## Arabidopsis thaliana MFL1 – Protein MITOFERRINLIKE 1, chloroplastic

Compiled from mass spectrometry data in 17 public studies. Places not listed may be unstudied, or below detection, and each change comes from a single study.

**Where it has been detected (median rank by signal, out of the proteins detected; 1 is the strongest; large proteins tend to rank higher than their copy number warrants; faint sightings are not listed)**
- rosette  rank 2100 of 4600 (2 studies, 1200 to 2900)
- seedling  rank 2200 of 4900 (5 studies, 2000 to 4300)
- whole plant  rank 2400 of 4600 (3 studies, 1600 to 2700)
- shoot  rank 2400 of 4400 (5 studies, 1000 to 3800)
- leaf  rank 2000 of 3100 (1 study)
- seed  rank 4100 of 7800 (1 study)

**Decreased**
- var1-1 mutant vs wild type, under cold stress at 12 °C [whole Arabidopsis thaliana plants]: 2.9-fold (n=3)
- nitrogen starvation vs control with nitrogen, in atg5 knockout [Arabidopsis thaliana plants]: 7.9-fold (n=4)